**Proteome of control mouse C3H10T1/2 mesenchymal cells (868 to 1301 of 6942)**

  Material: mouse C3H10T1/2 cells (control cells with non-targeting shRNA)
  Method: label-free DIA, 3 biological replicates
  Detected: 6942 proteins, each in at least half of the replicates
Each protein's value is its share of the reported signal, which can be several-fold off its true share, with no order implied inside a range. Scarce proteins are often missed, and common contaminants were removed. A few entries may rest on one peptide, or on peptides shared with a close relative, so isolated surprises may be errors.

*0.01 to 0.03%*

| symbol | protein |
| --- | --- |
| Abcf2 | ATP-binding cassette sub-family F member 2 |
| Abhd14b | Putative protein-lysine deacylase ABHD14B |
| Abi2/Abi1 | Abl interactor 2 |
| Abr | Active breakpoint cluster region-related protein |
| Acaa2 | 3-ketoacyl-CoA thiolase, mitochondrial |
| Acaca | Acetyl-CoA carboxylase 1 |
| Acadm | Medium-chain specific acyl-CoA dehydrogenase, mitochondrial |
| Acat1 | Acetyl-CoA acetyltransferase, mitochondrial |
| Actl6a | Actin-like protein 6A |
| Acyp1 | Acylphosphatase-1 |
| Adk | Adenosine kinase |
| Ado | 2-aminoethanethiol dioxygenase |
| Ahcyl1 | S-adenosylhomocysteine hydrolase-like protein 1 |
| Aifm1 | Apoptosis-inducing factor 1, mitochondrial |
| Aip | AH receptor-interacting protein |
| Aldh9a1 | 4-trimethylaminobutyraldehyde dehydrogenase |
| Anapc7 | Anaphase-promoting complex subunit 7 |
| Ankfy1 | Rabankyrin-5 |
| Anln | Anillin |
| Ap2a2 | AP-2 complex subunit alpha-2 |
| Apbb1ip | Amyloid beta A4 precursor protein-binding family B member 1-interacting protein |
| Api5 | Apoptosis inhibitor 5 |
| Arhgef12 | Rho guanine nucleotide exchange factor 12 |
| Arl1 | ADP-ribosylation factor-like protein 1 |
| Arl2 | ADP-ribosylation factor-like protein 2 |
| Arl3 | ADP-ribosylation factor-like protein 3 |
| Arl8a | ADP-ribosylation factor-like protein 8A |
| Arpin | Arpin |
| Arpp19 | cAMP-regulated phosphoprotein 19 |
| Asap1 | Arf-GAP with SH3 domain, ANK repeat and PH domain-containing protein 1 |
| Asph | Aspartyl/asparaginyl beta-hydroxylase |
| Atad1 | Outer mitochondrial transmembrane helix translocase |
| Atp2b1/Atp2b4 | Plasma membrane calcium-transporting ATPase 1 |
| Atxn7l3b | Ataxin-7-like protein 3B |
| Baiap2 | BAR/IMD domain-containing adapter protein 2 |
| Bak1 | Bcl-2 homologous antagonist/killer |
| Banf1 | Barrier-to-autointegration factor |
| Bax | Apoptosis regulator BAX |
| Bcat1 | Branched-chain-amino-acid aminotransferase, cytosolic |
| Bcat2 | Branched-chain-amino-acid aminotransferase, mitochondrial |
| Bgn | Biglycan |
| Bin1 | Myc box-dependent-interacting protein 1 |
| Blmh | Bleomycin hydrolase |
| Blvra | Biliverdin reductase A |
| Brix1 | Ribosome biogenesis protein BRX1 homolog |
| Bst2 | Bone marrow stromal antigen 2 |
| Btf3l4 | Transcription factor BTF3 homolog 4 |
| Bzw2 | eIF5-mimic protein 1 |
| Cab39 | Calcium-binding protein 39 |
| Camk2d | Calcium/calmodulin-dependent protein kinase type II subunit delta |
| Capn1 | Calpain-1 catalytic subunit |
| Carm1 | Histone-arginine methyltransferase CARM1 |
| Casp3 | Caspase-3 |
| Cd47 | Leukocyte surface antigen CD47 |
| Cdc123 | Translation initiation factor eIF2 assembly protein |
| Cdc34/Ube2r2 | Ubiquitin-conjugating enzyme E2 R1 |
| Cdipt | CDP-diacylglycerol--inositol 3-phosphatidyltransferase |
| Chchd3 | MICOS complex subunit Mic19 |
| Chd4 | Chromodomain-helicase-DNA-binding protein 4 |
| Cisd1 | CDGSH iron-sulfur domain-containing protein 1 |
| Clptm1 | Putative lipid scramblase CLPTM1 |
| Cluh | Clustered mitochondria protein homolog |
| Cmtr1 | Cap-specific mRNA (nucleoside-2'-O-)-methyltransferase 1 |
| Cnbp | CCHC-type zinc finger nucleic acid binding protein |
| Cobll1 | Cordon-bleu protein-like 1 |
| Col1a1 | Collagen alpha-1(I) chain |
| Colgalt1 | Procollagen galactosyltransferase 1 |
| Comt | Catechol O-methyltransferase |
| Cox6c | Cytochrome c oxidase subunit 6C |
| Crkl | Crk-like protein |
| Csde1 | Cold shock domain-containing protein E1 |
| Csk | Tyrosine-protein kinase CSK |
| Ctnna1 | Catenin alpha-1 |
| Ctsa | Lysosomal protective protein |
| Cyb5r1 | NADH-cytochrome b5 reductase 1 |
| Cyfip1 | Cytoplasmic FMR1-interacting protein 1 |
| Cyp20a1 | Cytochrome P450 20A1 |
| Cyrib/Cyria | CYFIP-related Rac1 interactor B |
| Dbnl | Drebrin-like protein |
| Dclk1 | Serine/threonine-protein kinase DCLK1 |
| Ddx17 | Probable ATP-dependent RNA helicase DDX17 |
| Ddx18 | ATP-dependent RNA helicase DDX18 |
| Ddx19a | ATP-dependent RNA helicase DDX19A |
| Ddx42 | ATP-dependent RNA helicase DDX42 |
| Ddx46 | Probable ATP-dependent RNA helicase DDX46 |
| Dglucy | D-glutamate cyclase, mitochondrial |
| Dis3 | Exosome complex exonuclease RRP44 |
| Dkc1 | H/ACA ribonucleoprotein complex subunit DKC1 |
| Dnm2/Dnm3 | Dynamin-2 |
| Dnm3 | Dynamin-3 |
| Dnmt1 | DNA (cytosine-5)-methyltransferase 1 |
| Dnpep | Aspartyl aminopeptidase |
| Dnttip2 | Deoxynucleotidyltransferase terminal-interacting protein 2 |
| Dpp3 | Dipeptidyl peptidase 3 |
| Drg1 | Developmentally-regulated GTP-binding protein 1 |
| Dtymk | Thymidylate kinase |
| Echs1 | Enoyl-CoA hydratase, mitochondrial |
| Eci1 | Enoyl-CoA delta isomerase 1, mitochondrial |
| Ecm1 | Extracellular matrix protein 1 |
| Ecpas | Proteasome adapter and scaffold protein ECM29 |
| Edf1 | Endothelial differentiation-related factor 1 |
| Efhd2 | EF-hand domain-containing protein D2 |
| Ehd4/Ehd3 | EH domain-containing protein 4 |
| Eif2a | Eukaryotic translation initiation factor 2A |
| Eif3i | Eukaryotic translation initiation factor 3 subunit I |
| Eif3m | Eukaryotic translation initiation factor 3 subunit M |
| Eif4g2 | Eukaryotic translation initiation factor 4 gamma 2 |
| Eif4h | Eukaryotic translation initiation factor 4H |
| Eif5b | Eukaryotic translation initiation factor 5B |
| Eloc | Elongin-C |
| Elp1 | Elongator complex protein 1 |
| Eml1 | Echinoderm microtubule-associated protein-like 1 |
| Eno3 | Beta-enolase |
| Epb41l2 | Band 4.1-like protein 2 |
| Eprs1 | Bifunctional glutamate/proline--tRNA ligase |
| Eps8 | Epidermal growth factor receptor kinase substrate 8 |
| Erh | Enhancer of rudimentary homolog |
| Erlin2 | Erlin-2 |
| Erp29 | Endoplasmic reticulum resident protein 29 |
| Ethe1 | Persulfide dioxygenase ETHE1, mitochondrial |
| Faf2 | FAS-associated factor 2 |
| FAM120A | Constitutive coactivator of PPAR-gamma-like protein 1 |
| Fbxo6 | F-box only protein 6 |
| Fen1 | Flap endonuclease 1 |
| Fhl3 | Four and a half LIM domains protein 3 |
| Fkbp10 | Peptidyl-prolyl cis-trans isomerase FKBP10 |
| Fkbp11 | Peptidyl-prolyl cis-trans isomerase FKBP11 |
| Flii | Protein flightless-1 homolog |
| G3bp2 | Ras GTPase-activating protein-binding protein 2 |
| Gbp3 | Guanylate-binding protein 3 |
| Gcn1 | Stalled ribosome sensor GCN1 |
| Ghitm | Growth hormone-inducible transmembrane protein |
| Glmp | Glycosylated lysosomal membrane protein |
| Gmds | GDP-mannose 4,6 dehydratase |
| Gnas | Guanine nucleotide-binding protein G(s) subunit alpha isoforms short |
| Gnl3 | Guanine nucleotide-binding protein-like 3 |
| Gns | N-acetylglucosamine-6-sulfatase |
| Grhpr | Glyoxylate reductase/hydroxypyruvate reductase |
| Grpel1 | GrpE protein homolog 1, mitochondrial |
| Grwd1 | Glutamate-rich WD repeat-containing protein 1 |
| Gss | Glutathione synthetase |
| Gtpbp4 | GTP-binding protein 4 |
| Gyg1 | Glycogenin-1 |
| Hadha | Trifunctional enzyme subunit alpha, mitochondrial |
| Hat1 | Histone acetyltransferase type B catalytic subunit |
| Hemk2 | Methyltransferase HEMK2 |
| Hexa | Beta-hexosaminidase subunit alpha |
| Hnrnpdl | Heterogeneous nuclear ribonucleoprotein D-like |
| Hnrnph2 | Heterogeneous nuclear ribonucleoprotein H2 |
| Hnrnpul2 | Heterogeneous nuclear ribonucleoprotein U-like protein 2 |
| Hp1bp3 | Heterochromatin protein 1-binding protein 3 |
| Hs1bp3 | HCLS1-binding protein 3 |
| Hsd17b4 | Peroxisomal multifunctional enzyme type 2 |
| Hspa1b/Hspa1a | Heat shock 70 kDa protein 1B |
| Hspa4l | Heat shock 70 kDa protein 4L |
| Idi1 | Isopentenyl-diphosphate Delta-isomerase 1 |
| Igf2bp1 | Insulin-like growth factor 2 mRNA-binding protein 1 |
| Il6st | Interleukin-6 receptor subunit beta |
| Ilk | Scaffold protein ILK |
| Immt | MICOS complex subunit Mic60 |
| Ipo9 | Importin-9 |
| Kif2a | Kinesin-like protein KIF2A |
| Kntc1 | Kinetochore-associated protein 1 |
| Kpna4 | Importin subunit alpha-3 |
| Kpna6 | Importin subunit alpha-7 |
| Ktn1 | Kinectin |
| Lamtor2 | Ragulator complex protein LAMTOR2 |
| Lamtor3 | Ragulator complex protein LAMTOR3 |
| Lbr | Delta(14)-sterol reductase LBR |
| Lig1 | DNA ligase 1 |
| Lin7c | Protein lin-7 homolog C |
| Lipa | Lysosomal acid lipase/cholesteryl ester hydrolase |
| Lnpep | Leucyl-cystinyl aminopeptidase |
| Lonp1 | Lon protease homolog, mitochondrial |
| Lrpprc | Leucine-rich PPR motif-containing protein, mitochondrial |
| Luc7l2/Luc7l | Putative RNA-binding protein Luc7-like 2 |
| Lxn | Latexin |
| Lyrm4 | LYR motif-containing protein 4 |
| Macroh2a1 | Core histone macro-H2A.1 |
| Macroh2a2 | Core histone macro-H2A.2 |
| Magoh | Protein mago nashi homolog |
| Manf | Mesencephalic astrocyte-derived neurotrophic factor |
| Map3k20 | Mitogen-activated protein kinase kinase kinase 20 |
| Map7d1 | MAP7 domain-containing protein 1 |
| Mapk1 | Mitogen-activated protein kinase 1 |
| Mapre3 | Microtubule-associated protein RP/EB family member 3 |
| Mars1 | Methionine--tRNA ligase, cytoplasmic |
| Me1 | NADP-dependent malic enzyme |
| Me2 | NAD-dependent malic enzyme, mitochondrial |
| Memo1 | Protein MEMO1 |
| Mpdu1 | Mannose-P-dolichol utilization defect 1 protein |
| Mpp1 | 55 kDa erythrocyte membrane protein |
| Mrc2 | C-type mannose receptor 2 |
| Mrpl12 | Large ribosomal subunit protein bL12m |
| Msh6 | DNA mismatch repair protein Msh6 |
| Mtch1 | Mitochondrial carrier homolog 1 |
| Mtdh | Protein LYRIC |
| Mthfd2 | Bifunctional methylenetetrahydrofolate dehydrogenase/cyclohydrolase, mitochondrial |
| Mvk | Mevalonate kinase |
| Mvp | Major vault protein |
| Myadm | Myeloid-associated differentiation marker |
| Myef2 | Myelin expression factor 2 |
| Nab1/Nab2 | NGFI-A-binding protein 1 |
| Nasp | Nuclear autoantigenic sperm protein |
| Naxe | NAD(P)H-hydrate epimerase |
| Ncbp1 | Nuclear cap-binding protein subunit 1 |
| Ncln | BOS complex subunit NCLN |
| Ncstn | Nicastrin |
| Ndrg3 | Protein NDRG3 |
| Ndufa13 | NADH dehydrogenase [ubiquinone] 1 alpha subcomplex subunit 13 |
| Ndufb5 | NADH dehydrogenase [ubiquinone] 1 beta subcomplex subunit 5, mitochondrial |
| Ndufs1 | NADH-ubiquinone oxidoreductase 75 kDa subunit, mitochondrial |
| Ndufv1 | NADH dehydrogenase [ubiquinone] flavoprotein 1, mitochondrial |
| Nfix | Nuclear factor 1 X-type |
| Nip7 | 60S ribosome subunit biogenesis protein NIP7 homolog |
| Nipsnap3b | Protein NipSnap homolog 3B |
| Noc4l | Nucleolar complex protein 4 homolog |
| Nop2 | 28S rRNA (cytosine-C(5))-methyltransferase |
| Nqo2 | Ribosyldihydronicotinamide dehydrogenase [quinone] |
| Nrdc | Nardilysin |
| Nt5c | 5'(3')-deoxyribonucleotidase, cytosolic type |
| Nucb1 | Nucleobindin-1 |
| Nudcd1 | NudC domain-containing protein 1 |
| Nudt21 | Cleavage and polyadenylation specificity factor subunit 5 |
| Nudt5 | ADP-sugar pyrophosphatase |
| Nudt9 | ADP-ribose pyrophosphatase, mitochondrial |
| Nup155 | Nuclear pore complex protein Nup155 |
| Nup93 | Nuclear pore complex protein Nup93 |
| Nup98 | Nuclear pore complex protein Nup98-Nup96 |
| Ogdh | 2-oxoglutarate dehydrogenase complex component E1 |
| P4ha1 | Prolyl 4-hydroxylase subunit alpha-1 |
| P4ha2 | Prolyl 4-hydroxylase subunit alpha-2 |
| Pak1ip1 | p21-activated protein kinase-interacting protein 1 |
| Pakap | PALM2-AKAP2 fusion protein |
| Papss1 | Bifunctional 3'-phosphoadenosine 5'-phosphosulfate synthase 1 |
| Pbk | Lymphokine-activated killer T-cell-originated protein kinase |
| Pcmt1 | Protein-L-isoaspartate(D-aspartate) O-methyltransferase |
| Pcyox1 | Prenylcysteine oxidase 1 |
| Pcyt1a/Pcyt1b | Choline-phosphate cytidylyltransferase A |
| Pdcd6ip | Programmed cell death 6-interacting protein |
| Pdxdc1 | Pyridoxal-dependent decarboxylase domain-containing protein 1 |
| Pdxk | Pyridoxal kinase |
| Pfdn1 | Prefoldin subunit 1 |
| Phf5a | PHD finger-like domain-containing protein 5A |
| Pigs | GPI-anchor transamidase component PIGS |
| Pitpnb | Phosphatidylinositol transfer protein beta isoform |
| Pitrm1 | Presequence protease, mitochondrial |
| Plod1 | Procollagen-lysine,2-oxoglutarate 5-dioxygenase 1 |
| Plp2 | Proteolipid protein 2 |
| Plpp3 | Phospholipid phosphatase 3 |
| Pnn | Pinin |
| Pola2 | DNA polymerase alpha subunit B |
| Polr1c | DNA-directed RNA polymerases I and III subunit RPAC1 |
| Ppic | Peptidyl-prolyl cis-trans isomerase C |
| Ppil1 | Peptidyl-prolyl cis-trans isomerase-like 1 |
| Ppp1cb | Serine/threonine-protein phosphatase PP1-beta catalytic subunit |
| Ppp1cc | Serine/threonine-protein phosphatase PP1-gamma catalytic subunit |
| Ppp1r7 | Protein phosphatase 1 regulatory subunit 7 |
| Preb | Guanine nucleotide-exchange factor SEC12 |
| Prkar1a | cAMP-dependent protein kinase type I-alpha regulatory subunit |
| Prkar2b | cAMP-dependent protein kinase type II-beta regulatory subunit |
| Prkcd | Protein kinase C delta type |
| Prmt5 | Protein arginine N-methyltransferase 5 |
| Prpf6 | Pre-mRNA-processing factor 6 |
| Prps2/Prps1 | Ribose-phosphate pyrophosphokinase 2 |
| Prrc2c | Protein PRRC2C |
| Psmd5 | 26S proteasome non-ATPase regulatory subunit 5 |
| Psmd7 | 26S proteasome non-ATPase regulatory subunit 7 |
| Psme3 | Proteasome activator complex subunit 3 |
| Ptgs1 | Prostaglandin G/H synthase 1 |
| Pycr3 | Pyrroline-5-carboxylate reductase 3 |
| Rab22a/Rab31 | Ras-related protein Rab-22A |
| Rab34 | Ras-related protein Rab-34 |
| Rab35 | Ras-related protein Rab-35 |
| Rabif | Guanine nucleotide exchange factor MSS4 |
| Rad23a/Rad23b | UV excision repair protein RAD23 homolog A |
| Rai14 | Ankycorbin |
| Rap2b/Rap2a/Rap2c | Ras-related protein Rap-2b |
| Rbbp4 | Histone-binding protein RBBP4 |
| Rbm3 | RNA-binding protein 3 |
| Rbm39 | RNA-binding protein 39 |
| Rcc1 | Regulator of chromosome condensation |
| Rcn1 | Reticulocalbin-1 |
| Rcn3 | Reticulocalbin-3 |
| Rdh11 | Retinol dehydrogenase 11 |
| Rdx | Radixin |
| Rfc5 | Replication factor C subunit 5 |
| Rheb | GTP-binding protein Rheb |
| Rigi | Antiviral innate immune response receptor RIG-I |
| Rnps1 | RNA-binding protein with serine-rich domain 1 |
| Rpa1 | Replication protein A 70 kDa DNA-binding subunit |
| Rpa2 | Replication protein A 32 kDa subunit |
| Rpl19 | Large ribosomal subunit protein eL19 |
| Rpl28 | Large ribosomal subunit protein eL28 |
| Rps14 | Small ribosomal subunit protein uS11 |
| Rps6kb1/Rps6kb2 | Ribosomal protein S6 kinase beta-1 |
| Rrm1 | Ribonucleoside-diphosphate reductase large subunit |
| Rrp12 | RRP12-like protein |
| Rwdd1 | RWD domain-containing protein 1 |
| Sae1 | SUMO-activating enzyme subunit 1 |
| Safb | Scaffold attachment factor B1 |
| Samm50 | Sorting and assembly machinery component 50 homolog |
| Sbds | Ribosome maturation protein SBDS |
| Sdf2l1 | Stromal cell-derived factor 2-like protein 1 |
| Sec11a | Signal peptidase complex catalytic subunit SEC11A |
| Sec23a/Sec23b | Protein transport protein Sec23A |
| Sec23ip | SEC23-interacting protein |
| Septin8 | Septin-8 |
| Sf3a3 | Splicing factor 3A subunit 3 |
| Sgta | Small glutamine-rich tetratricopeptide repeat-containing protein alpha |
| Sh3glb1 | Endophilin-B1 |
| Slc11a2 | Natural resistance-associated macrophage protein 2 |
| Slc12a2 | Solute carrier family 12 member 2 |
| Slc25a10 | Mitochondrial dicarboxylate carrier |
| Slc25a11 | Mitochondrial 2-oxoglutarate/malate carrier protein |
| Slc25a12/Slc25a13 | Electrogenic aspartate/glutamate antiporter SLC25A12, mitochondrial |
| Slk | STE20-like serine/threonine-protein kinase |
| Smarcc2 | SWI/SNF complex subunit SMARCC2 |
| Smc2 | Structural maintenance of chromosomes protein 2 |
| Smc4 | Structural maintenance of chromosomes protein 4 |
| Smyd5 | Protein-lysine N-trimethyltransferase SMYD5 |
| Snrnp200 | U5 small nuclear ribonucleoprotein 200 kDa helicase |
| Snrnp40 | U5 small nuclear ribonucleoprotein 40 kDa protein |
| Snx3 | Sorting nexin-3 |
| Snx5 | Sorting nexin-5 |
| Spag9/Mapk8ip3 | C-Jun-amino-terminal kinase-interacting protein 4 |
| Specc1 | Cytospin-B |
| Srp54 | Signal recognition particle subunit SRP54 |
| Srp9 | Signal recognition particle 9 kDa protein |
| Srrm2 | Serine/arginine repetitive matrix protein 2 |
| Srrt | Serrate RNA effector molecule homolog |
| Srsf5 | Serine/arginine-rich splicing factor 5 |
| Srsf9 | Serine/arginine-rich splicing factor 9 |
| Ssr4 | Translocon-associated protein subunit delta |
| Steap3 | Metalloreductase STEAP3 |
| Stub1 | E3 ubiquitin-protein ligase CHIP |
| Sumo1 | Small ubiquitin-related modifier 1 |
| Thop1 | Thimet oligopeptidase |
| Thumpd1 | THUMP domain-containing protein 1 |
| Tia1/Tial1 | Cytotoxic granule associated RNA binding protein TIA1 |
| Timm23 | Mitochondrial import inner membrane translocase subunit Tim23 |
| Tiprl | TIP41-like protein |
| Tm9sf2 | Transmembrane 9 superfamily member 2 |
| Tm9sf3 | Transmembrane 9 superfamily member 3 |
| Tm9sf4 | Transmembrane 9 superfamily member 4 |
| Tmem109 | Voltage-gated monoatomic cation channel TMEM109 |
| Tmx1 | Thioredoxin-related transmembrane protein 1 |
| Tnks1bp1 | 182 kDa tankyrase-1-binding protein |
| Tomm34 | Mitochondrial import receptor subunit TOM34 |
| Tomm70 | Mitochondrial import receptor subunit TOM70 |
| Top1 | DNA topoisomerase 1 |
| Top2b | DNA topoisomerase 2-beta |
| Tor3a | Torsin-3A |
| Tpr | Nucleoprotein TPR |
| Tra2a | Transformer-2 protein homolog alpha |
| Triobp | TRIO and F-actin-binding protein |
| Ttc1 | Tetratricopeptide repeat protein 1 |
| Tubg1/Tubg2 | Tubulin gamma-1 chain |
| Txndc17 | Thioredoxin domain-containing protein 17 |
| Txndc9 | Thioredoxin domain-containing protein 9 |
| U2af2 | Splicing factor U2AF 65 kDa subunit |
| Ube2z | Ubiquitin-conjugating enzyme E2 Z |
| Ubfd1 | Ubiquitin domain-containing protein UBFD1 |
| Ubl4a | Ubiquitin-like protein 4A |
| Ubtf | Nucleolar transcription factor 1 |
| Ugt1a9/Ugt1a1/Ugt1a6/… | UDP-glucuronosyltransferase 1A9 |
| Uncx/Otp/Arx/… | Homeobox protein unc-4 homolog |
| Upf1 | Regulator of nonsense transcripts 1 |
| Uqcrc1 | Cytochrome b-c1 complex subunit 1, mitochondrial |
| Uso1 | General vesicular transport factor p115 |
| Usp9x | Ubiquitin carboxyl-terminal hydrolase 9X |
| Vamp8 | Vesicle-associated membrane protein 8 |
| Vmp1 | Vacuole membrane protein 1 |
| Vps25 | Vacuolar protein-sorting-associated protein 25 |
| Wbp2 | WW domain-binding protein 2 |
| Wdr18 | WD repeat-containing protein 18 |
| Wdr43 | WD repeat-containing protein 43 |
| Wdr77 | Methylosome protein WDR77 |
| Xpnpep1 | Xaa-Pro aminopeptidase 1 |
| Zfpl1 | Zinc finger protein-like 1 |

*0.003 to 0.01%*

| symbol | protein name |
| --- | --- |
| Acsl3 | Fatty acid CoA ligase Acsl3 |
| Ak3 | GTP:AMP phosphotransferase AK3, mitochondrial |
| Anxa11 | Annexin A11 |
| Atp6v1c1 | V-type proton ATPase subunit C 1 |
| B2m | Beta-2-microglobulin |
| Bola2 | BolA-like protein 2 |
| Chchd2 | Coiled-coil-helix-coiled-coil-helix domain-containing protein 2 |
| Cops7a | COP9 signalosome complex subunit 7a |
| Ctps2 | CTP synthase 2 |
| Dazap1 | DAZ-associated protein 1 |
| Dlg1 | Disks large homolog 1 |
| Dnajc7 | DnaJ homolog subfamily C member 7 |
| Efl1 | Elongation factor-like GTPase 1 |
| Fundc2 | FUN14 domain-containing protein 2 |
| Gapvd1 | GTPase-activating protein and VPS9 domain-containing protein 1 |
| Gcsh | Glycine cleavage system H protein, mitochondrial |
| Hmox2 | Heme oxygenase 2 |
| Ifit3 | Interferon-induced protein with tetratricopeptide repeats 3 |
| Jpt2 | Jupiter microtubule associated homolog 2 |
| Lamtor1 | Ragulator complex protein LAMTOR1 |
| Lrrc40 | Leucine-rich repeat-containing protein 40 |
| Lrrc47 | Leucine-rich repeat-containing protein 47 |
| Lrrfip1 | Leucine-rich repeat flightless-interacting protein 1 |
| Lsm6 | U6 snRNA-associated Sm-like protein LSm6 |
| Mat2b | Methionine adenosyltransferase 2 subunit beta |
| Mov10 | Putative helicase MOV-10 |
| Mta2 | Metastasis-associated protein MTA2 |
| Naa50 | N-alpha-acetyltransferase 50 |
| Ndufs3 | NADH dehydrogenase [ubiquinone] iron-sulfur protein 3, mitochondrial |
| Nono | Non-POU domain-containing octamer-binding protein |
| Nxf1 | Nuclear RNA export factor 1 |
| Ociad1 | OCIA domain-containing protein 1 |
| Pelp1 | Proline-, glutamic acid- and leucine-rich protein 1 |
| Ppme1 | Protein phosphatase methylesterase 1 |
| Psmd4 | 26S proteasome non-ATPase regulatory subunit 4 |
| Ptbp2 | Polypyrimidine tract-binding protein 2 |
| Ptbp3 | Polypyrimidine tract-binding protein 3 |
| Rab32 | Ras-related protein Rab-32 |
| Rab9a | Ras-related protein Rab-9A |
| Rcl1 | RNA 3'-terminal phosphate cyclase-like protein |
| Rpa3 | Replication protein A 14 kDa subunit |
| Rpf2 | Ribosome production factor 2 homolog |
| Rrs1 | Ribosome biogenesis regulatory protein homolog |
| Slc29a1 | Equilibrative nucleoside transporter 1 |
| Srsf2 | Serine/arginine-rich splicing factor 2 |
| Tbl1xr1/Tbl1x | F-box-like/WD repeat-containing protein TBL1XR1 |
| Tecr | Very-long-chain enoyl-CoA reductase |
| Trmt2a | tRNA (uracil-5-)-methyltransferase homolog A |
| Trnt1 | CCA tRNA nucleotidyltransferase 1, mitochondrial |
| Ube2l3 | Ubiquitin-conjugating enzyme E2 L3 |
| Vrk1 | Serine/threonine-protein kinase VRK1 |
| Xpo5 | Exportin-5 |
| Ywhah | 14-3-3 protein eta |
| Zc3hav1 | Zinc finger CCCH-type antiviral protein 1 |